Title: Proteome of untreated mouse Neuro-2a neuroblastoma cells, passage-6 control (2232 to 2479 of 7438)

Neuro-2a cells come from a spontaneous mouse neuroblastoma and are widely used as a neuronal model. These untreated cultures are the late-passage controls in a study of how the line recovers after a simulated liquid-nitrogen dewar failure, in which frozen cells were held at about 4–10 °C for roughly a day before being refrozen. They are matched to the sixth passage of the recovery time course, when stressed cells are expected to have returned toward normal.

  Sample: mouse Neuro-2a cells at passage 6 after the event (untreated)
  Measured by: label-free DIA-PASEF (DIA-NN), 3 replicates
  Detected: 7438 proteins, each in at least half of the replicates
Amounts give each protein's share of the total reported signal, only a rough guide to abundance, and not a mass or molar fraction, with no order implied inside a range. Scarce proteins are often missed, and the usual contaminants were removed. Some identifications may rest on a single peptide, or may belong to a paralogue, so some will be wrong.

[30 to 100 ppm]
gene	accession	description
Abhd6	Q8R2Y0	Monoacylglycerol lipase ABHD6
Abt1	Q9QYL7	Activator of basal transcription 1
Acadsb	Q9DBL1	Short/branched chain specific acyl-CoA dehydrogenase, mitochondrial
Aco1	P28271	Cytoplasmic aconitate hydratase
Acp6	Q8BP40	Lysophosphatidic acid phosphatase type 6
Adam17	Q9Z0F8	Disintegrin and metalloproteinase domain-containing protein 17
Aifm2	Q8BUE4	Ferroptosis suppressor protein 1
Aldh3a2	P47740	Aldehyde dehydrogenase family 3 member A2
Aldh6a1	Q9EQ20	Methylmalonate-semialdehyde/malonate-semialdehyde dehydrogenase [acylating], mitochondrial
Alg2	Q9DBE8	Alpha-1,3/1,6-mannosyltransferase ALG2
Anapc7	Q9WVM3	Anaphase-promoting complex subunit 7
Anxa7	Q07076	Annexin A7
Ap1m1	P35585	AP-1 complex subunit mu-1
Arl1	P61211	ADP-ribosylation factor-like protein 1
Armc6	Q8BNU0	Armadillo repeat-containing protein 6
Atf2	P16951	Cyclic AMP-dependent transcription factor ATF-2
Atp6v1d	P57746	V-type proton ATPase subunit D
Bace2	Q9JL18	Beta-secretase 2
Baiap2l1	Q9DBJ3	BAR/IMD domain-containing adapter protein 2-like 1
Bcat2	O35855	Branched-chain-amino-acid aminotransferase, mitochondrial
Bin3	Q9JI08	Bridging integrator 3
Bola3	Q8CEI1	BolA-like protein 3
Bptf	A2A655	Bromodomain PHD finger transcription factor
Brd7	O88665	Bromodomain-containing protein 7
Cant1	Q8VCF1	Soluble calcium-activated nucleotidase 1
Capns2/Capns1	Q9D7J7	Calpain small subunit 2
Cbx8	Q9QXV1	Chromobox protein homolog 8
Ccdc127	Q3TC33	Coiled-coil domain-containing protein 127
Ccdc167	Q9D162	Coiled-coil domain-containing protein 167
Ccdc6	D3YZP9	Coiled-coil domain-containing protein 6
Cenpc	P49452	Centromere protein C
Chmp2a	Q9DB34	Charged multivesicular body protein 2a
Chpf2	Q3UU43	Hexosyltransferase
Cks2	P56390	Cyclin-dependent kinases regulatory subunit 2
Clcc1	Q99LI2	Chloride channel CLIC-like protein 1
Cops7a	Q9CZ04	COP9 signalosome complex subunit 7a
Cox15	Q8BJ03	Heme A synthase COX15
Cpt1a	P97742	Carnitine O-palmitoyltransferase 1, liver isoform
Cpt2	P52825	Carnitine O-palmitoyltransferase 2, mitochondrial
Ctc1	Q5SUQ9	CST complex subunit CTC1
Ctdspl2	Q8BG15	CTD small phosphatase-like protein 2
Cttnbp2nl	Q99LJ0	CTTNBP2 N-terminal-like protein
Cyp20a1	Q8BKE6	Cytochrome P450 20A1
Ddias	Q6NZG4	DNA damage-induced apoptosis suppressor protein
Ddx41	Q91VN6	Probable ATP-dependent RNA helicase DDX41
Ddx51	Q6P9R1	ATP-dependent RNA helicase DDX51
Dhodh	O35435	Dihydroorotate dehydrogenase (quinone), mitochondrial
Dhrs7b	Q99J47	Dehydrogenase/reductase SDR family member 7B
Dlg1	Q811D0	Disks large homolog 1
Dmap1	Q9JI44	DNA methyltransferase 1-associated protein 1
Dnajc2	P54103	DnaJ homolog subfamily C member 2
Dock7	Q8R1A4	Dedicator of cytokinesis protein 7
Drg1	P32233	Developmentally-regulated GTP-binding protein 1
Dync1i2	O88487	Cytoplasmic dynein 1 intermediate chain 2
Eed	Q921E6	Polycomb protein EED
Ehd1/Ehd3	Q9WVK4	EH domain-containing protein 1
Elavl3	Q60900	ELAV-like protein 3
Elp1	Q7TT37	Elongator complex protein 1
Emc10	Q3TAS6	ER membrane protein complex subunit 10
Enah	Q03173	Protein enabled homolog
Epn2	Q8CHU3	Epsin-2
Erap1	Q9EQH2	Endoplasmic reticulum aminopeptidase 1
Erbin	Q80TH2	Erbin
Erlec1	Q8VEH8	Endoplasmic reticulum lectin 1
Exosc1	Q9DAA6	Exosome complex component CSL4
Exosc10	P56960	Exosome complex component 10
Exosc2	Q8VBV3	Exosome complex component RRP4
Exosc5	Q9CRA8	Exosome complex component RRP46
Exosc7	Q9D0M0	Exosome complex exonuclease RRP42
Exosc9	Q9JHI7	Exosome complex component RRP45
Ezr	P26040	Ezrin
Fam169a	Q5XG69	Soluble lamin-associated protein of 75 kDa
Fhip2a	Q8CDM8	FHF complex subunit HOOK interacting protein 2A
Fkbp7	O54998	Peptidyl-prolyl cis-trans isomerase FKBP7
Flot2	Q60634	Flotillin-2
Frg1	P97376	Protein FRG1
Fsaf1	Q8CIL4	40S small subunit processome assembly factor 1
Fut8	Q9WTS2	Alpha-(1,6)-fucosyltransferase
Fyttd1	Q91Z49	UAP56-interacting factor
Gdi1	P50396	Rab GDP dissociation inhibitor alpha
Gfm2	Q8R2Q4	Ribosome-releasing factor 2, mitochondrial
Gga3	Q8BMI3	ADP-ribosylation factor-binding protein GGA3
Ghdc	Q99J23	GH3 domain-containing protein
Glod4	Q9CPV4	Glyoxalase domain-containing protein 4
Gmfb	Q9CQI3	Glia maturation factor beta
Gopc	Q8BH60	Golgi-associated PDZ and coiled-coil motif-containing protein
Gosr1	O88630	Golgi SNAP receptor complex member 1
Gpatch1	Q9DBM1	G patch domain-containing protein 1
Grpel2	O88396	GrpE protein homolog 2, mitochondrial
Gtf2e1	Q9D0D5	General transcription factor IIE subunit 1
Gtf2f2	Q8R0A0	General transcription factor IIF subunit 2
Gtpbp1	O08582	GTP-binding protein 1
Gusb	P12265	Beta-glucuronidase
Hars2	Q99KK9	Histidine--tRNA ligase, mitochondrial
Hibch	Q8QZS1	3-hydroxyisobutyryl-CoA hydrolase, mitochondrial
Hint2	Q9D0S9	Adenosine 5'-monophosphoramidase HINT2
Hip1	Q8VD75	Huntingtin-interacting protein 1
Hspbp1	Q99P31	Hsp70-binding protein 1
Hypk	Q9CR41	Huntingtin-interacting protein K
Idi1	P58044	Isopentenyl-diphosphate Delta-isomerase 1
Ints11	Q9CWS4	Integrator complex subunit 11
Ints12	Q9D168	Integrator complex subunit 12
Ints6	Q6PCM2	Integrator complex subunit 6
Irf2bpl	Q8K3X4	Probable E3 ubiquitin-protein ligase IRF2BPL
Junb	P09450	Transcription factor JunB
Kdm1a	Q6ZQ88	Lysine-specific histone demethylase 1A
Lamtor2	Q9JHS3	Ragulator complex protein LAMTOR2
Lars2	Q8VDC0	Probable leucine--tRNA ligase, mitochondrial
Llph	Q9D945	Protein LLP homolog
Mccc2	Q3ULD5	Methylcrotonoyl-CoA carboxylase beta chain, mitochondrial
Mcu	Q3UMR5	Calcium uniporter protein, mitochondrial
Metap1	Q8BP48	Methionine aminopeptidase 1
Mettl15	Q9DCL4	12S rRNA N(4)-cytidine methyltransferase METTL15
Mff	Q6PCP5	Mitochondrial fission factor
Mfge8	P21956	Lactadherin
Mfsd1	Q9DC37	Lysosomal dipeptide transporter MFSD1
Mgat4b	Q812F8	Alpha-1,3-mannosyl-glycoprotein 4-beta-N-acetylglucosaminyltransferase B
Mospd2	Q9CWP6	Motile sperm domain-containing protein 2
Mrpl16	Q99N93	Large ribosomal subunit protein uL16m
Mrpl19	Q9D338	Large ribosomal subunit protein bL19m
Mrpl2	Q9D773	Large ribosomal subunit protein uL2m
Mrpl3	Q99N95	Large ribosomal subunit protein uL3m
Mrps12	O35680	Small ribosomal subunit protein uS12m
Mrps15	Q9DC71	Small ribosomal subunit protein uS15m
Mrrf	Q9D6S7	Ribosome-recycling factor, mitochondrial
Mterf3	Q8R3J4	Transcription termination factor 3, mitochondrial
Mtnap1	Q6PIX9	Mitochondrial nucleoid-associated protein 1
Mtpap	Q9D0D3	Poly(A) RNA polymerase, mitochondrial
Myo1c	Q9WTI7	Unconventional myosin-Ic
Nae1	Q8VBW6	NEDD8-activating enzyme E1 regulatory subunit
Ncam1	E9QB01	Neural cell adhesion molecule 1
Ncapg2	Q6DFV1	Condensin-2 complex subunit G2
Ndufb6	Q3UIU2	NADH dehydrogenase [ubiquinone] 1 beta subcomplex subunit 6
Necap1	Q9CR95	Adaptin ear-binding coat-associated protein 1
Nemp1	Q6ZQE4	Nuclear envelope integral membrane protein 1
Nfs1	Q9Z1J3	Cysteine desulfurase
Nol8	Q3UHX0	Nucleolar protein 8
Npepps	Q11011	Puromycin-sensitive aminopeptidase
Nsmce2	Q91VT1	E3 SUMO-protein ligase NSE2
Ormdl1/Ormdl2	Q921I0	ORM1-like protein 1
Osbpl8	B9EJ86	Oxysterol-binding protein-related protein 8
P3h1	Q3V1T4	Prolyl 3-hydroxylase 1
Pafah1b3	Q61205	Platelet-activating factor acetylhydrolase IB subunit alpha1
Paip1	Q8VE62	Polyadenylate-binding protein-interacting protein 1
Palmd	Q9JHU2	Palmdelphin
Pard3	Q99NH2	Partitioning defective 3 homolog
Pcca	Q91ZA3	Propionyl-CoA carboxylase alpha chain, mitochondrial
Pdlim3	O70209	PDZ and LIM domain protein 3
Pdlim5	Q8CI51	PDZ and LIM domain protein 5
Pdzd4	Q9QY39	PDZ domain-containing protein 4
Pea15	Q62048	Astrocytic phosphoprotein PEA-15
Pelp1	Q9DBD5	Proline-, glutamic acid- and leucine-rich protein 1
Pfas	Q5SUR0	Phosphoribosylformylglycinamidine synthase
Pfdn5	Q9WU28	Prefoldin subunit 5
Pfkp	Q9WUA3	ATP-dependent 6-phosphofructokinase, platelet type
Pip4k2c	Q91XU3	Phosphatidylinositol 5-phosphate 4-kinase type-2 gamma
Plpbp	Q9Z2Y8	Pyridoxal phosphate homeostasis protein
Pmm1	O35621	Phosphomannomutase 1
Pmm2	Q9Z2M7	Phosphomannomutase 2
Poglut1	Q8BYB9	Protein O-glucosyltransferase 1
Pole4	Q9CQ36	DNA polymerase epsilon subunit 4
Polr1a	O35134	DNA-directed RNA polymerase I subunit RPA1
Polr2b	Q8CFI7	DNA-directed RNA polymerase II subunit RPB2
Polr2d	Q9D7M8	DNA-directed RNA polymerase II subunit RPB4
Pop1	Q8K205	Processing of precursor 1, ribonuclease P/MRP family, (S. cerevisiae)
Pphln1	Q8K2H1	Periphilin-1
Ppie	Q9QZH3	Peptidyl-prolyl cis-trans isomerase E
Ppme1	Q8BVQ5	Protein phosphatase methylesterase 1
Ppp5c	Q60676	Serine/threonine-protein phosphatase 5
Prkrip1	Q9CWV6	PRKR-interacting protein 1
Ptges2	Q8BWM0	Prostaglandin E synthase 2
Pura	P42669	Transcriptional activator protein Pur-alpha
Qki	Q9QYS9	KH domain-containing RNA-binding protein QKI
Rbfox2	Q8BP71	RNA binding protein fox-1 homolog 2
Rbm18	Q9CR83	Probable RNA-binding protein 18
Rbm7	Q9CQT2	RNA-binding protein 7
Rbpjl/Rbpj	O08674	Recombining binding protein suppressor of hairless-like protein
Rnf149	Q3U2C5	E3 ubiquitin-protein ligase RNF149
Rpa3	Q9CQ71	Replication protein A 14 kDa subunit
Rps24	P62849	Small ribosomal subunit protein eS24
Rrm1	P07742	Ribonucleoside-diphosphate reductase large subunit
Rsu1	Q01730	Ras suppressor protein 1
Rwdd4	Q9CPR1	RWD domain-containing protein 4
Rybp	Q8CCI5	RING1 and YY1-binding protein
Sart3	Q9JLI8	Spliceosome associated factor 3, U4/U6 recycling protein
Scaf8/Scaf4	Q6DID3	SR-related and CTD-associated factor 8
Sel1l	Q9Z2G6	Protein sel-1 homolog 1
Septin2	P42208	Septin-2
Sgpp1	Q9JI99	Sphingosine-1-phosphate phosphatase 1
Slc12a9	Q99MR3	Solute carrier family 12 member 9
Slc6a6	O35316	Sodium- and chloride-dependent taurine transporter
Smg7	Q5RJH6	Nonsense-mediated mRNA decay factor SMG7
Sms	P97355	Spermine synthase
Snap91	Q61548	Clathrin coat assembly protein AP180
Snx2	Q9CWK8	Sorting nexin-2
Sp3	O70494	Transcription factor Sp3
Spats2	Q8K1N4	Spermatogenesis-associated serine-rich protein 2
Spout1	Q3UHX9	28S rRNA (uridine-N(3))-methyltransferase
Sppl2a	Q9JJF9	Signal peptide peptidase-like 2A
Ss18	Q62280	Protein SSXT
Steap3	Q8CI59	Metalloreductase STEAP3
Stx6	Q9JKK1	Syntaxin-6
Stx8	O88983	Syntaxin-8
Sugp2	Q8CH09	SURP and G-patch domain-containing protein 2
Sumf1	Q8R0F3	Formylglycine-generating enzyme
Sun2	Q8BJS4	SUN domain-containing protein 2
Supt6h	Q62383	Transcription elongation factor SPT6
Supv3l1	Q80YD1	ATP-dependent RNA helicase SUPV3L1, mitochondrial
Sympk	Q80X82	Symplekin
Syn2	Q64332	Synapsin-2
Taf10	Q8K0H5	Transcription initiation factor TFIID subunit 10
Taf9b/Taf9	Q6NZA9	Transcription initiation factor TFIID subunit 9B
Tbcd	Q8BYA0	Tubulin-specific chaperone D
Tbrg4	Q91YM4	FAST kinase domain-containing protein 4
Tcf20	Q9EPQ8	Transcription factor 20
Terf2ip	Q91VL8	Telomeric repeat-binding factor 2-interacting protein 1
Thoc7	Q7TMY4	THO complex subunit 7 homolog
Thumpd1	Q99J36	THUMP domain-containing protein 1
Tjp1	P39447	Tight junction protein 1
Tmem131	O70472	Transmembrane protein 131
Tmem205	Q91XE8	Transmembrane protein 205
Tmem30a/Tmem30b	Q8VEK0	Cell cycle control protein 50A
Tmem9b	Q9JJR8	Transmembrane protein 9B
Tmod2	Q9JKK7	Tropomodulin-2
Tnik/Map4k4/Mink1	P83510	Traf2 and NCK-interacting protein kinase
Trim47	Q8C0E3	E3 ubiquitin-protein ligase TRIM47
Trmt6	Q8CE96	tRNA (adenine(58)-N(1))-methyltransferase non-catalytic subunit TRM6
Trpv2	Q9WTR1	Transient receptor potential cation channel subfamily V member 2
Tsn	Q62348	Translin
Tsr2	Q8C8T8	Pre-rRNA-processing protein TSR2 homolog
Ttll12	Q3UDE2	Tubulin--tyrosine ligase-like protein 12
Tubg1/Tubg2	P83887	Tubulin gamma-1 chain
Ube2c	Q9D1C1	Ubiquitin-conjugating enzyme E2 C
Ube2j1	Q9JJZ4	Ubiquitin-conjugating enzyme E2 J1
Ubr4	A2AN08	E3 ubiquitin-protein ligase UBR4
Ubxn1	Q922Y1	UBX domain-containing protein 1
Usp39	Q3TIX9	Ubiquitin carboxyl-terminal hydrolase 39
Utp6	Q8VCY6	U3 small nucleolar RNA-associated protein 6 homolog
Vma12	Q5SYH2	Vacuolar ATPase assembly protein VMA12
Vps52	Q8C754	Vacuolar protein sorting-associated protein 52 homolog
Wrnip1	Q91XU0	ATPase WRNIP1
Xpot	Q9CRT8	Exportin-T
Xpr1	Q9Z0U0	Solute carrier family 53 member 1
Ylpm1	D3YWX2	YLP motif-containing protein 1
Zc3h7b	F8VPP8	Zinc finger CCCH type-containing 7B
Zfp292	Q9Z2U2	Zinc finger protein 292
Zmat2	Q9CPW7	Zinc finger matrin-type protein 2
Zscan21	Q07231	Zinc finger and SCAN domain-containing protein 21